**yciA (Acyl-CoA thioester hydrolase YciA), Escherichia coli**

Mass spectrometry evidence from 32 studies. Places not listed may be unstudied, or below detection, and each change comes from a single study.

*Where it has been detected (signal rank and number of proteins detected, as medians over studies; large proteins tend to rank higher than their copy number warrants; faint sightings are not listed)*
* cultured cells  rank 1000 of 2100 (24 studies, middle half 920 to 1200)
* cultured cells (Escherichia coli with Escherichia virus T7)  rank 1200 of 2700 (1 study)
* cultured cells (Escherichia coli with Escherichia phage hildybeyeler)  rank 1200 of 2400 (1 study)
* biofilm  rank 1400 of 2400 (1 study)

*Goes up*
* aerobic vs anaerobic growth, wild type, in uropathogenic Escherichia coli CFT073 cells grown in MOPS glucose minimal medium: 1.5-fold (n=3)
* 90 min outgrowth vs stationary phase (0 min), in Escherichia coli K-12 cells growing in LB: 2.4-fold (n=2)
* nitroxoline-resistant mutant M7 vs wild type, in Escherichia coli ATCC 25922 grown to early stationary phase in Mueller-Hinton broth: 1.7-fold (n=4)
* nitroxoline-resistant mutant M10 vs wild type, in Escherichia coli ATCC 25922 grown to early stationary phase in Mueller-Hinton broth: 2-fold (n=4)
* tusA deletion vs wild type, in Escherichia coli BW25113 cells grown anaerobically in LB with nitrate: 1.7-fold (n=3)
* mnmA deletion vs wild type, in Escherichia coli BW25113 cells grown anaerobically in LB with nitrate: 1.9-fold (n=3)

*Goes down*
* editing-deficient IleRS vs wild-type IleRS, both with clpB deletion and valine added, in Escherichia coli K-12 cells: quantified only in wt Val (n=4)
* fur deletion vs wild type, anaerobic growth, in uropathogenic Escherichia coli CFT073 cells grown in MOPS glucose minimal medium: 1.5-fold (n=3)
* fur ryhB double deletion vs wild type, aerobic growth, in uropathogenic Escherichia coli CFT073 cells grown in MOPS glucose minimal medium: 1.5-fold (n=3)
* early stationary phase vs exponential phase, in Escherichia coli K-12 DH5α cells grown in M9LB medium: 1.7-fold (n=3)
* tsp deletion vs wild type, in Escherichia coli K-12 MG1655 cells in late stationary phase LB culture: 1.6-fold (n=3)

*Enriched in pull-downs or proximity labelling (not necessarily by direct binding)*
* phosphohistidine analog probe pull-down vs methyl control probe pull-down, in photoaffinity probe streptavidin pull-downs from Escherichia coli K-12 lysate: quantified only in pHis analog probe (n=3)